== BT_2274, Translation initiation factor IF-2 in Bacteroides thetaiotaomicron [Q8A5G5] ==

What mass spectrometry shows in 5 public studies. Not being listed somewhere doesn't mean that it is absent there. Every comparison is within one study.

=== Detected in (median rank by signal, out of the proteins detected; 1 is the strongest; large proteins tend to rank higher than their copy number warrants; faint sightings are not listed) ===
  cultured cells  #870 of 2000 (3 studies, 670 to 1100)
  cultured cells (Bacteroides thetaiotaomicron with Agathobacter rectalis)  #1000 of 2000 (1 study)

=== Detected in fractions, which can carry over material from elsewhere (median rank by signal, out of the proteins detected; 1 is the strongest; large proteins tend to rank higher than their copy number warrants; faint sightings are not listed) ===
  cultured cells, membranes  #480 of 3200 (1 study)

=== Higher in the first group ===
  Bacteroides thetaiotaomicron VPI-5482 cultures in minimal medium | egg-white protein vs glucose as sole carbon source | 5.1-fold (n=3)
  Bacteroides thetaiotaomicron VPI-5482 cultures in minimal medium | mucin vs glucose as sole carbon source | 5.4-fold (n=3)
  Bacteroides thetaiotaomicron VPI-5482 cultures in minimal medium | soy protein vs glucose as sole carbon source | 5.1-fold (n=3)